**CMP/dCMP-type deaminase domain-containing protein (APOBEC3B), Sus scrofa**

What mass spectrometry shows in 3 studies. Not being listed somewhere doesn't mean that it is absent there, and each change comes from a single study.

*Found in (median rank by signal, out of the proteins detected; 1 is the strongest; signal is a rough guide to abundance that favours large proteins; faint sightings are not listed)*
pituitary gland | #3400 of 6400 (1 study)
lung | #2900 of 4600 (1 study)
pancreatic ductal organoids | #5200 of 8300 (1 study)